# Arabidopsis thaliana TGG2 Myrosinase 2 [Q9C5C2]

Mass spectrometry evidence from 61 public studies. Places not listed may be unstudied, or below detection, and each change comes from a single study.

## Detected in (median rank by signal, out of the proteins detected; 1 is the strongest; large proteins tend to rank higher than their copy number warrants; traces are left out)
  shoot	rank 100 of 4100 (6 studies, 31 to 320)
  rosette	rank 80 of 2500 (5 studies, 51 to 130)
  leaf epidermis	rank 100 of 3700 (1 study)
  leaf	rank 80 of 2100 (13 studies, middle half 52 to 120)
  whole plant	rank 140 of 4600 (5 studies, 130 to 620)
  seedling (Arabidopsis thaliana with Actinacidiphila cocklensis)	rank 110 of 2400 (1 study)
  seedling (Arabidopsis thaliana with Actinacidiphila bryophytorum)	rank 130 of 2400 (1 study)
  leaf epidermis (Arabidopsis thaliana with Fusarium graminearum)	rank 240 of 3600 (1 study)
  seedling	rank 280 of 3800 (17 studies, middle half 160 to 1000)
  leaf trichomes	rank 600 of 940 (1 study)
  seed	rank 3400 of 7800 (1 study)

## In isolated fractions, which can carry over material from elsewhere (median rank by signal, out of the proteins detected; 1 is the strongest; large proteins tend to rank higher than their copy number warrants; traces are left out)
  inflorescence, nuclei-enriched extract	rank 11 of 3200 (1 study)
  leaf, ammonium sulfate fraction	rank 12 of 1300 (1 study)
  leaf nuclei, nuclear extract	rank 16 of 1600 (1 study)
  leaf, membranes	rank 66 of 2000 (2 studies, 22 to 110)
  leaf, apoplastic fluid	rank 57 of 1300 (1 study)
  leaf, thylakoid membranes	rank 110 of 2000 (1 study)
  shoot, thylakoids	rank 160 of 2600 (1 study)
  rosette, apoplast	rank 100 of 820 (1 study)
  thylakoid, stroma lamellae	rank 87 of 410 (1 study)
  thylakoid, grana	rank 67 of 240 (1 study)
  chloroplasts	rank 360 of 3700 (1 study)
  leaf, cell wall	rank 440 of 2300 (1 study)
  leaf, chloroplasts	rank 340 of 1400 (1 study)

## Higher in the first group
  dry seeds of Arabidopsis thaliana | YFP-AFP2 overexpression vs dwa1 dwa2 double mutant, both in dwa1 dwa2 background | quantified only in YFP-AFP2 dwa1 dwa2 (n=3)
  leaves of Arabidopsis thaliana plants | hypk-1 mutant vs wild type | 1.6x (n=3)
  leaves of Arabidopsis thaliana plants | hypk-3 mutant vs wild type | 1.7x (n=3)
  seeds of Arabidopsis thaliana accession Cvi-0 vs seeds of Arabidopsis thaliana accession Col-0 | Cvi-0 vs Col-0, imbibed seeds, monosomal fraction | 4.1x (n=3)
  3-day-old Arabidopsis thaliana seedlings | heterozygous uS10c deletion vs wild type | 2.4x (n=3)
  3-day-old Arabidopsis thaliana seedlings | bpg2 mutant with heterozygous uS10c deletion vs wild type | 2.8x (n=3)
  seedlings of Arabidopsis thaliana Col-0 | 150 mM NaCl for 2 days vs untreated, in Col-0 | 2.6x (n=3)
  6-day-old Arabidopsis thaliana Col-0 seedlings | lincomycin vs untreated, in Col-0 | 2.5x (n=3)

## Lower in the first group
  rosette leaves of Arabidopsis thaliana Col-0 plants | combined high light and chilling stress (72 h) vs control conditions, in Col-0 | 1.9x (n=3)
  apoplastic fluid from leaves of Arabidopsis thaliana | Albugo candida Nc2 infection (10 days) vs uninfected | 3.7x (n=3)
  seedlings of Arabidopsis thaliana Col-0 | clpc1 mutant vs wild type | 1.8x (n=3)
  seedlings of Arabidopsis thaliana Col-0 | gun1-101 clpc1 double mutant (20 days) vs wild type (11 days) | 1.6x (n=3)
  whole Arabidopsis thaliana plants | var1-1 mutant vs wild type, at 22 °C | 1.9x (n=3)
  shoots of 14-day-old Arabidopsis thaliana seedlings grown on MS Gelzan plates | proUBQ10::sfGFP-MfnG (OMY-producing) vs wild type | 2.2x (n=3)
  Arabidopsis thaliana Col-0 plants | nitrogen starvation vs control with nitrogen | 2.5x (n=4)
  Arabidopsis thaliana plants | nitrogen starvation vs control with nitrogen, in atg5 knockout | 3.5x (n=4)
  Arabidopsis thaliana plants | nitrogen starvation vs control with nitrogen, in atg7 knockout | 2.9x (n=4)
  Arabidopsis thaliana plants | nitrogen starvation vs control with nitrogen, in atg8 nine-gene mutant | 3.6x (n=4)

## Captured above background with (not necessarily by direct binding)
  His-tag pull-downs from leaf lysate of Arabidopsis thaliana VPE0 (legumain-free) mutant plants | inactive proAtLEGbeta-C211A pull-down vs lysate alone | 2.1x (n=3)